Protein abundance in dark-adapted whole wild-type Arabidopsis thaliana plants [1-236 of 10403]

Three-week-old wild-type Arabidopsis plants were sampled in the dark before a shift to low light, in a study of redox changes during photosynthetic induction. Proteins were precipitated with acid so that thiol states were frozen. Reduced cysteines were then tagged with light N-ethylmaleimide, and reversibly oxidized cysteines with a heavy form after reduction. The protein-level abundances here reflect total protein content, whatever the cysteine state.

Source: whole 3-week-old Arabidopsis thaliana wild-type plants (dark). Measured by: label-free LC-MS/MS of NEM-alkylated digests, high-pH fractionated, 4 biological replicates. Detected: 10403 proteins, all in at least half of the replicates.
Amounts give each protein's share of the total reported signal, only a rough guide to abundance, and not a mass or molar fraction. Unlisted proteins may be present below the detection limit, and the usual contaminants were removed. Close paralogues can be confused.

symbol,protein_id,description,abundance (%)
RBCS-1A,P10795,"Ribulose bisphosphate carboxylase small subunit 1A, chloroplastic",1.8
PSBP1,Q42029,"Oxygen-evolving enhancer protein 2-1, chloroplastic",1.4
RBCS3B,F4KA76,"Ribulose bisphosphate carboxylase small subunit, chloroplastic",1
PSAF,Q9SHE8,"Photosystem I reaction center subunit III, chloroplastic",1
rbcL,O03042,Ribulose bisphosphate carboxylase large chain,0.96
RCA,P10896,"Ribulose bisphosphate carboxylase/oxygenase activase, chloroplastic",0.91
petC,Q9ZR03,"Cytochrome b6-f complex iron-sulfur subunit, chloroplastic",0.75
LHCB5,Q9XF89,"Chlorophyll a-b binding protein CP26, chloroplastic",0.73
ACD32.1,Q208N7,Alpha-crystallin domain 32.1,0.68
psbE,P56779,Cytochrome b559 subunit alpha,0.68
RPL23AB,A8MS83,Ribosomal protein L23AB,0.61
LHCA3,Q9SY97,"Photosystem I chlorophyll a/b-binding protein 3-1, chloroplastic",0.58
PSAN,P49107,"Photosystem I reaction center subunit N, chloroplastic",0.57
RBG7,Q03250,Glycine-rich RNA-binding protein 7,0.57
PGK1,Q9LD57,"Phosphoglycerate kinase 1, chloroplastic",0.57
LHCB4.1,Q07473,"Chlorophyll a-b binding protein CP29.1, chloroplastic",0.53
CHLOROPHYLL,Q9LMQ2,"Chlorophyll a-b binding protein, chloroplastic",0.5
RPS18A,P34788,Small ribosomal subunit protein uS13z/uS13y/uS13x,0.5
CP31A,Q04836,"31 kDa ribonucleoprotein, chloroplastic",0.47
PSBS,Q9XF91,"Photosystem II 22 kDa protein, chloroplastic",0.47
LHCA1,A8MS75,"Chlorophyll a-b binding protein, chloroplastic",0.47
ATPD,Q9SSS9,"ATP synthase subunit delta, chloroplastic",0.45
At1g07660,P59259,Histone H4,0.44
GER3,P94072,Germin-like protein subfamily 3 member 3,0.43
TGG1,P37702,Myrosinase 1,0.43
RBCS-1B,P10796,"Ribulose bisphosphate carboxylase small subunit 1B, chloroplastic",0.43
PSBQ2,Q41932,"Oxygen-evolving enhancer protein 3-2, chloroplastic",0.39
DRT112,P42699,"Plastocyanin major isoform, chloroplastic",0.36
petA,P56771,Cytochrome f,0.36
PSBQ1,Q9XFT3,"Oxygen-evolving enhancer protein 3-1, chloroplastic",0.36
PSBO1,P23321,"Oxygen-evolving enhancer protein 1-1, chloroplastic",0.35
CYP20-3,P34791,"Peptidyl-prolyl cis-trans isomerase CYP20-3, chloroplastic",0.35
At1g03680,O48737,"Thioredoxin M1, chloroplastic",0.33
rps7-A,P61841,Small ribosomal subunit protein uS7cz/uS7cy,0.33
FLAP1,Q8RWI0,"FLUCTUATING-LIGHT-ACCLIMATION protein 1, chloroplastic",0.31
LHCA4,P27521,"Chlorophyll a-b binding protein 4, chloroplastic",0.31
atpB,P19366,"ATP synthase subunit beta, chloroplastic",0.3
atpE,P09468,"ATP synthase epsilon chain, chloroplastic",0.29
PDE334,Q42139,AT4g32260/F10M6_100,0.28
At4g02530,O22773,"Thylakoid lumenal 16.5 kDa protein, chloroplastic",0.28
GSTF9,O80852,Glutathione S-transferase F9,0.27
CYP18-4,Q42406,Peptidyl-prolyl cis-trans isomerase CYP18-4,0.27
RPL7B,P60040,Large ribosomal subunit protein uL30y,0.26
At2g10940,Q9SKI0,At2g10940/F15K19.1,0.26
CPN20,O65282,"20 kDa chaperonin, chloroplastic",0.25
RPL28A,O82204,Large ribosomal subunit protein eL28z,0.25
GRF1,P42643,14-3-3-like protein GF14 chi,0.25
NDK1,P39207,Nucleoside diphosphate kinase 1,0.24
HTR2,P59226,Histone H3.1,0.24
CP29B,Q9ZUU4,"RNA-binding protein CP29B, chloroplastic",0.23
PRXQ,Q9LU86,"Peroxiredoxin Q, chloroplastic",0.23
At3g15360,Q9SEU6,"Thioredoxin M4, chloroplastic",0.23
RPL27,Q9FLN4,Large ribosomal subunit protein bL27c,0.23
emb2171,F4J3P1,Ribosomal protein L14p/L23e family protein,0.23
At4g23670,Q9SUR0,AT4G23670 protein,0.22
atpF,P56759,"ATP synthase subunit b, chloroplastic",0.22
RPS20,Q9ASV6,Small ribosomal subunit protein bS20c,0.22
At1g32060,P25697,"Phosphoribulokinase, chloroplastic",0.22
RPL17,Q9M385,Large ribosomal subunit protein bL17c,0.22
ACR11,Q9FZ47,ACT domain-containing protein ACR11,0.21
ATPC1,Q01908,"ATP synthase gamma chain 1, chloroplastic",0.21
APX1,Q05431,"L-ascorbate peroxidase 1, cytosolic",0.21
RPL15,P25873,Large ribosomal subunit protein uL15c,0.21
RPL9,P25864,Large ribosomal subunit protein bL9c,0.21
ESM1,Q9LJG3,GDSL esterase/lipase ESM1,0.21
RPS9B,Q9LXG1,Small ribosomal subunit protein uS4z,0.21
GDH3,Q9LQL0,"Glycine cleavage system H protein 3, mitochondrial",0.21
rpl16,P56793,Large ribosomal subunit protein uL16c,0.2
PSAL,A0A1P8B6D0,PSI subunit V,0.2
RIDA,A0A1I9LS34,Endoribonuclease L-PSP family protein,0.2
CCH,O82089,Copper transport protein CCH,0.2
RPL14B,Q9T043,Large ribosomal subunit protein eL14y,0.19
rps12-A,P62126,Small ribosomal subunit protein uS12cz/uS12cy,0.19
PSAK,Q9SUI5,"Photosystem I reaction center subunit psaK, chloroplastic",0.19
A1,P0DH99,Elongation factor 1-alpha 1,0.19
LHCA2,Q9SYW8,"Photosystem I chlorophyll a/b-binding protein 2, chloroplastic",0.18
TCTP1,P31265,Translationally-controlled tumor protein 1,0.18
At2g21870,Q9SJ12,"Probable ATP synthase 24 kDa subunit, mitochondrial",0.18
psaD1,Q9S7H1,"Photosystem I reaction center subunit II-1, chloroplastic",0.18
RPSaA,Q08682,Small ribosomal subunit protein uS2z,0.18
CTIMC,P48491,"Triosephosphate isomerase, cytosolic",0.18
RPS6A,O48549,Small ribosomal subunit protein eS6z,0.18
RPL13,Q9SYL9,Large ribosomal subunit protein uL13c,0.18
BCA1,P27140,"Beta carbonic anhydrase 1, chloroplastic",0.17
RPL11,Q9MAP3,Large ribosomal subunit protein uL11c,0.17
FSD1,P21276,"Superoxide dismutase [Fe] 1, chloroplastic",0.17
CP29A,Q43349,"29 kDa ribonucleoprotein, chloroplastic",0.17
GSTF8,Q96266,"Glutathione S-transferase F8, chloroplastic",0.17
At3g55800,P46283,"Sedoheptulose-1,7-bisphosphatase, chloroplastic",0.17
AED3,O04496,Aspartyl protease AED3,0.17
GLP1,P94040,Germin-like protein subfamily 3 member 1,0.17
RPS13,P42732,Small ribosomal subunit protein uS13c,0.16
RPL10AB,P59230,Large ribosomal subunit protein uL1y,0.16
PSAE1,Q9S831,"Photosystem I reaction center subunit IV A, chloroplastic",0.16
RPS27AB,P59232,Ubiquitin-ribosomal protein eS31y fusion protein,0.16
GSTF2,P46422,Glutathione S-transferase F2,0.16
rpl2-A,P56791,Large ribosomal subunit protein uL2cz/uL2cy,0.16
PSAH2,Q9SUI6,"Photosystem I reaction center subunit VI-2, chloroplastic",0.16
RPL18,Q9SX68,Large ribosomal subunit protein uL18c,0.16
RPS2C,P49688,Small ribosomal subunit protein uS5x,0.16
SHM1,Q9SZJ5,"Serine hydroxymethyltransferase 1, mitochondrial",0.16
RPL4D,P49691,Large ribosomal subunit protein uL4y,0.16
PSAG,Q9S7N7,"Photosystem I reaction center subunit V, chloroplastic",0.16
CPN10-2,O80504,"10 kDa chaperonin 2, chloroplastic",0.16
rps8,P56801,Small ribosomal subunit protein uS8c,0.16
LHCB4.2,Q9XF88,"Chlorophyll a-b binding protein CP29.2, chloroplastic",0.16
RRF,Q9M1X0,"Ribosome-recycling factor, chloroplastic",0.16
GAPB,P25857,"Glyceraldehyde-3-phosphate dehydrogenase GAPB, chloroplastic",0.15
NDPK2,O64903,"Nucleoside diphosphate kinase II, chloroplastic",0.15
At3g04920,A0A1I9LMY7,40S ribosomal protein S24,0.15
RPS17,P16180,Small ribosomal subunit protein uS17c,0.15
RPS9,Q9XJ27,Small ribosomal subunit protein uS9c,0.15
TRXM2,Q9SEU8,"Thioredoxin M2, chloroplastic",0.15
GLN2,Q43127,"Glutamine synthetase, chloroplastic/mitochondrial",0.15
PETE,P11490,"Plastocyanin minor isoform, chloroplastic",0.15
CAT2,P25819,Catalase-2,0.15
RPS8A,Q93VG5,Small ribosomal subunit protein eS8z,0.15
CRB,A0A1P8ATL2,Chloroplast RNA binding protein,0.15
THF1,Q9SKT0,"Protein THYLAKOID FORMATION 1, chloroplastic",0.15
At5g13450,Q96251,"ATP synthase subunit O, mitochondrial",0.15
RPS10B,Q9FFS8,Small ribosomal subunit protein eS10y,0.14
GRF6,P48349,14-3-3-like protein G-BOX factor 14 lambda,0.14
PSRP2,Q8VYM4,Small ribosomal subunit protein cS22,0.14
RPI3,Q9S726,"Probable ribose-5-phosphate isomerase 3, chloroplastic",0.14
PCAP1,Q96262,Plasma membrane-associated cation-binding protein 1,0.14
F22O6_120,Q9SVD1,At3g52500,0.14
RPL31,Q9FWS4,Large ribosomal subunit protein bL31c,0.14
MEE59,O23157,AT4g37300/C7A10_60,0.14
RPL26A,P51414,Large ribosomal subunit protein uL24z,0.14
PSBO2,Q9S841,"Oxygen-evolving enhancer protein 1-2, chloroplastic",0.14
CP33,Q39061,"RNA-binding protein CP33, chloroplastic",0.14
RPL5,O04603,Large ribosomal subunit protein uL5c,0.14
RPL10,Q9FY50,Large ribosomal subunit protein uL10c,0.14
AT1G62780,Q8VY70,"Dimethylallyl, adenosine tRNA methylthiotransferase",0.13
At2g37660,O80934,"Uncharacterized protein At2g37660, chloroplastic",0.13
rps14,P56804,Small ribosomal subunit protein uS14c,0.13
NRPB11,F4J5R0,"DNA-directed RNA polymerase, RBP11-like protein",0.13
PSRP5,Q9LER7,Large ribosomal subunit protein cL37,0.13
At5g19510,Q9SCX3,Elongation factor 1-beta 2,0.13
GSTU19,Q9ZRW8,Glutathione S-transferase U19,0.13
PPA6,Q9LXC9,"Soluble inorganic pyrophosphatase 6, chloroplastic",0.13
TGG2,Q9C5C2,Myrosinase 2,0.13
At3g52300,Q9FT52,"ATP synthase subunit d, mitochondrial",0.13
At1g49750,Q9FXA1,AT1G49750 protein,0.13
At5g47030,Q96252,"ATP synthase subunit delta', mitochondrial",0.13
ELF5A-2,Q93VP3,Eukaryotic translation initiation factor 5A-2,0.13
FBA2,Q944G9,"Fructose-bisphosphate aldolase 2, chloroplastic",0.13
RPS11A,P16181,Small ribosomal subunit protein uS17z,0.13
F5D14.10,Q9LQM5,F5D14.10 protein,0.13
rps4,P56799,Small ribosomal subunit protein uS4c,0.12
RPE,Q9SAU2,"Ribulose-5-phosphate-3-epimerase, chloroplastic",0.12
APC7,Q8VY89,Anaphase-promoting complex subunit 7,0.12
RPL28C,Q9M0E2,Large ribosomal subunit protein eL28y,0.12
RPS6B,P51430,Small ribosomal subunit protein eS6y,0.12
MDH1,P93819,"Malate dehydrogenase 1, cytoplasmic",0.12
FKBP16-3,O22870,"Peptidyl-prolyl cis-trans isomerase FKBP16-3, chloroplastic",0.12
At5g65350,Q9FKQ3,Histone H3-like 5,0.12
MOJ9.20,F4K5B9,Eukaryotic aspartyl protease family protein,0.12
rpl14,P56792,Large ribosomal subunit protein uL14c,0.12
BGLU18,Q9SE50,Beta-D-glucopyranosyl abscisate beta-glucosidase,0.12
At5g39570,Q9FKA5,Uncharacterized protein At5g39570,0.12
RPL22B,Q9M9W1,Large ribosomal subunit protein eL22z,0.12
RPS29A,Q680P8,Small ribosomal subunit protein uS14z/uS14y/uS14x,0.12
CYP19-1,Q38900,Peptidyl-prolyl cis-trans isomerase CYP19-1,0.11
psaC,P62090,Photosystem I iron-sulfur center,0.11
GDPDL1,Q7Y208,Glycerophosphodiester phosphodiesterase GDPDL1,0.11
RPL22C,Q9FE58,Large ribosomal subunit protein eL22y,0.11
DL3925W,Q6NM52,60S ribosome subunit biogenesis protein NIP7 homolog,0.11
RPL35A,Q9SF53,Large ribosomal subunit protein uL29z,0.11
At1g78830,Q9ZVA2,EP1-like glycoprotein 2,0.11
GLDP2,O80988,"Glycine dehydrogenase (decarboxylating) 2, mitochondrial",0.11
ENODL2,Q9T076,Early nodulin-like protein 2,0.11
RPL24,P92959,Large ribosomal subunit protein uL24c,0.11
TL29,A0A1P8B8W6,Ascorbate peroxidase 4,0.11
RGGC,Q9LVT8,RGG repeats nuclear RNA binding protein C,0.11
RPL1,Q9LY66,Large ribosomal subunit protein uL1c,0.11
TROL,A0A1P8B8J7,Thylakoid rhodanese-like protein,0.11
DL3545W,A8MS28,Ribosomal L27e protein family,0.11
OEP21B,Q9FPG2,"Outer envelope pore protein 21B, chloroplastic",0.11
LTP5,Q9XFS7,Non-specific lipid-transfer protein 5,0.11
RPS12A,Q9S9P1,Small ribosomal subunit protein eS12z,0.11
PSBR,P27202,"Photosystem II 10 kDa polypeptide, chloroplastic",0.1
rps18,P56807,Small ribosomal subunit protein bS18c,0.1
MRH10.13,Q9FNC4,"HAD superfamily, subfamily IIIB acid phosphatase",0.1
emb1129,Q9XIA6,"30S ribosomal protein S17, chloroplastic",0.1
RPL28,O22795,Large ribosomal subunit protein bL28c,0.1
RPS7C,Q8LD03,Small ribosomal subunit protein eS7x,0.1
RPS19A,Q9SGA6,Small ribosomal subunit protein eS19z,0.1
FLA2,Q9SU13,Fasciclin-like arabinogalactan protein 2,0.1
RBGA5,A8MSB9,Glycine-rich RNA-binding protein 2,0.1
CSP2,Q41188,Cold shock protein 2,0.1
PRXIIE,Q949U7,"Peroxiredoxin-2E, chloroplastic",0.099
NUCL1,Q9FVQ1,Nucleolin 1,0.099
RBG8,Q03251,Glycine-rich RNA-binding protein 8,0.099
AKR2,F4JN13,Ankyrin repeat-containing protein 2,0.098
LHCB3,Q9S7M0,"Chlorophyll a-b binding protein 3, chloroplastic",0.098
CRT1,O04151,Calreticulin-1,0.097
GSTU20,Q8L7C9,Glutathione S-transferase U20,0.097
F13G24.250,Q9SD79,"Wiskott-aldrich syndrome family protein, putative (DUF1118)",0.097
T12E18_90,Q9M2U7,AT3g54400/T12E18_90,0.097
RPS15AA,P42798,Small ribosomal subunit protein uS8z/uS8w,0.097
CPN10,P34893,"10 kDa chaperonin, mitochondrial",0.096
rpl20,P56794,Large ribosomal subunit protein bL20c,0.096
GPX6,O48646,"Probable phospholipid hydroperoxide glutathione peroxidase 6, mitochondrial",0.096
RPS5B,P51427,Small ribosomal subunit protein uS7y,0.096
RPS24B,Q8LC83,Small ribosomal subunit protein eS24y,0.096
RPS10A,Q9SW09,Small ribosomal subunit protein eS10z,0.095
At1g54780,Q9ZVL6,"UPF0603 protein At1g54780, chloroplastic",0.095
RPL34B,Q9FE65,Large ribosomal subunit protein eL34y,0.095
RPL4A,Q9SF40,Large ribosomal subunit protein uL4z,0.094
At2g21530,Q8GWP4,At2g21530,0.094
RPL32A,P49211,Large ribosomal subunit protein eL32z,0.094
RPS16B,Q9M8X9,Small ribosomal subunit protein uS9y,0.093
RPS28A,Q9SR73,Small ribosomal subunit protein eS28z/eS28y,0.092
CYS1,Q945Q1,Cysteine proteinase inhibitor 1,0.092
RPS16-1,O65686,Small ribosomal subunit protein bS16cy,0.092
At2g44120,F4IT48,Ribosomal protein L30/L7 family protein,0.092
At1g09310,Q9ZPZ4,T31J12.3 protein,0.092
ATP1,Q9LU63,"Probable pterin-4-alpha-carbinolamine dehydratase, chloroplastic",0.091
MORF9,Q9LPZ1,"Multiple organellar RNA editing factor 9, chloroplastic",0.091
RPS11C,P42733,Small ribosomal subunit protein uS17x,0.091
rps5,P93014,Small ribosomal subunit protein uS5c,0.09
At5g02240,Q94EG6,Uncharacterized protein At5g02240,0.09
At5g20200,F4K465,Nucleoporin-like protein,0.089
P23-1,F4JHJ0,Co-chaperone protein p23,0.089
CSP41A,Q9LYA9,"Chloroplast stem-loop binding protein of 41 kDa a, chloroplastic",0.089
At1g11860,A0A2H1ZEA9,Aminomethyltransferase,0.089
RPS15,F4I472,Cytosolic ribosomal protein S15,0.089
RPL29,Q9FJP3,Large ribosomal subunit protein uL29c,0.089
ENO2,P25696,Bifunctional enolase 2/transcriptional activator,0.088
HDT2,Q56WH4,Histone deacetylase HDT2,0.088
HTR4,P59169,Histone H3.3,0.088
TGG3,Q3E8E5,Putative myrosinase 3,0.088
At5g50840,F4KAG0,Alpha-taxilin-like protein,0.087
RPL40A,B9DHA6,Ubiquitin-ribosomal protein eL40z fusion protein,0.086
PTAC4,A0A178W0D3,Plastid transcriptionally active 4,0.084

Rubisco small and large subunits, Rubisco activase, photosystem I and II subunits, light-harvesting proteins and the cytochrome b6f complex dominate the top of the list, as expected for green tissue. Myrosinase TGG1 ranks high, reflecting the glucosinolate–myrosinase defence system typical of Brassicaceae.